# Bacillus subtilis Isochorismate synthase DhbC (dhbC)

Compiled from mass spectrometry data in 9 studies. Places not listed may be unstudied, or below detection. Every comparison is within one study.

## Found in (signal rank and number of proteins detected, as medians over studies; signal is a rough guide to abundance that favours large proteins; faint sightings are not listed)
* pellicle biofilm	rank 280 of 2500 (1 study)
* cultured cells	rank 510 of 1700 (7 studies, 330 to 1100)

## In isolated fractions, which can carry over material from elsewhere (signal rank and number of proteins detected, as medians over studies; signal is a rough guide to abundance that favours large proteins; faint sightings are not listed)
* cultured cells, cytosol	rank 220 of 800 (1 study)

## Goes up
* Bacillus subtilis 168 cells grown in LB | transition phase vs late exponential phase, wild type | 4.5-fold (n=4)
* Bacillus subtilis 168 cells grown in LB | transition phase vs late exponential phase, ymcA deletion | 5.1-fold (n=4)
* pellicle biofilm of Bacillus subtilis NCIB 3610 | 20 h vs 8 h of biofilm growth | 5.7-fold (n=3)
* pellicle biofilm of Bacillus subtilis NCIB 3610 | 32 h vs 8 h of biofilm growth | 3.3-fold (n=3)

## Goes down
* Bacillus subtilis PY79 cells with stop codons in rsbRA and rsbS and deletion of other stressosome components | 3% ethanol (60 min) vs untreated, in rsbRA/rsbS stop-codon strain | 1.6-fold (n=3)
* Bacillus subtilis 168 cells grown in LB | ymcA deletion vs wild type, late exponential phase | 4.5-fold (n=4)
* Bacillus subtilis 168 cells grown in LB | ymcA deletion vs (p)ppGpp0 parent, late exponential phase | 2.5-fold (n=4)